Proteins co-purifying with GFP-WDR34 p.T354M versus wild-type WDR34 in human RPE1 WDR34-knockout cells

WDR34 (DYNC2I2) is one of two intermediate chains of dynein-2, which drives retrograde transport in the primary cilium. Mutations in it cause skeletal ciliopathies such as asphyxiating thoracic dysplasia. Human RPE1 cells lacking WDR34 and stably expressing GFP-tagged wild-type WDR34 or the disease-associated T354M variant were serum-starved to induce cilia. Bound proteins were cross-linked with DSP and then captured together with the GFP-tagged bait on GFP-Trap beads.

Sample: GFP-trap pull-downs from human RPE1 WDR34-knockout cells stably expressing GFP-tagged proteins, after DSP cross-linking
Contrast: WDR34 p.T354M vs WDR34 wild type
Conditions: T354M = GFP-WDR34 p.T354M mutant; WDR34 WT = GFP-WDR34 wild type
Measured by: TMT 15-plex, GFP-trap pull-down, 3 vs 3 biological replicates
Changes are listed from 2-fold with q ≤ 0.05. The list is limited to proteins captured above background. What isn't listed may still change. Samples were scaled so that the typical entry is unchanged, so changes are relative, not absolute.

Of 3532 proteins compared, 24 were higher and 5 lower in “T354M” than in “WDR34 WT”.

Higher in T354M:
cDNA FLJ76863, highly similar to Homo sapiens stress-induced-phosphoprotein 1 (Hsp70/Hsp90-organizing protein) (STIP1), mRNA (A8K690): 4.9-fold, 3/3 agree; Epididymis luminal secretory protein 52 (EL52) [K9JA46]: 4.3-fold, 3/3 agree; Ubiquitin-like protein 4A (UBL4A) [P11441]: 3.9-fold, 3/3 agree; Epididymis luminal protein 33 (HEL-S-72p) [V9HW22]: 3.7-fold, 3/3 agree; DnaJ homolog subfamily A member 1 (DNAJA1) [P31689]: 3.5-fold, 3/3 agree; Prefoldin subunit 5 (PFDN5) [Q99471]: 3.5-fold, 3/3 agree; Heat shock protein 90kDa alpha (Cytosolic), class B member 1, isoform CRA_a (HSP90AB1) [A0A024RD80]: 3.3-fold, 3/3 agree; Peptidyl-prolyl cis-trans isomerase FKBP5 (FKBP5) [Q13451]: 3.3-fold, 3/3 agree; DnaJ homolog subfamily A member 2 (DNAJA2) [O60884]: 3.2-fold, 3/3 agree; BCL2-associated athanogene 6 (BAG6) [A0A024RCR6]: 3.1-fold, 3/3 agree; Aryl hydrocarbon receptor (AHR) [P35869]: 2.9-fold, 3/3 agree; ATPase GET3 (GET3) [O43681]: 2.7-fold, 3/3 agree; Melanoma antigen family D, 1, isoform CRA_a (MAGED1) [A0A024R254]: 2.6-fold, 3/3 agree; Peptidylprolyl isomerase (AIP) [D0EKE5]: 2.4-fold, 3/3 agree; Ubiquitin-like modifier-activating enzyme 7 (UBA7) [P41226]: 2.4-fold, 2/2 agree; TSC22 domain family, member 1, isoform CRA_a (TSC22D1) [A0A024RDV8]: 2.3-fold, 3/3 agree; Uncharacterized protein (FLJ20643) [A0A024QZE9]: 2.3-fold, 3/3 agree; DnaJ homolog subfamily A member 3, mitochondrial (DNAJA3) [Q96EY1]: 2.3-fold, 3/3 agree; Unconventional prefoldin RPB5 interactor 1 (URI1) [O94763]: 2.3-fold, 3/3 agree; BAG family molecular chaperone regulator 2 (BAG2) [O95816]: 2.2-fold, 3/3 agree; E3 ubiquitin-protein ligase UBR4 (UBR4) [Q5T4S7]: 2.2-fold, 3/3 agree; T-complex protein 11-like protein 1 (TCP11L1) [Q9NUJ3]: 2.1-fold, 3/3 agree; BBSome complex member BBS2 (BBS2) [Q9BXC9]: 2.1-fold, 3/3 agree; Small glutamine-rich tetratricopeptide repeat-containing protein alpha (SGTA) [O43765]: 2.1-fold, 3/3 agree.

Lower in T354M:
Cytoplasmic dynein 2 intermediate chain 1 (DYNC2I1) [Q8WVS4]: 3.8-fold, 3/3 agree; Cytoplasmic dynein 2 heavy chain 1 (DYNC2H1) [Q8NCM8]: 3.6-fold, 3/3 agree; Dynein light chain Tctex-type protein 2B (DYNLT2B) [Q8WW35]: 3.2-fold, 3/3 agree; Cytoplasmic dynein 2 light intermediate chain 1 (DYNC2LI1) [Q8TCX1]: 3-fold, 3/3 agree; Dynein light chain Tctex-type 1 (DYNLT1) [P63172]: 2.7-fold, 3/3 agree.

Many of the proteins gained by the T354M variant belong to the HSP90 chaperone system: HSP90-beta, the co-chaperones STIP1 (HOP), FKBP5, AIP and DNAJA1/2, prefoldin, and the HSP90 client AHR. Others form the BAG6–UBL4A–SGTA–GET3 quality-control pathway, which points to the mutant protein being recognized as misfolded. At the same time, less of the dynein-2 heavy chain, the light intermediate chain, the partner intermediate chain DYNC2I1 and the Tctex-type light chains co-purifies with it.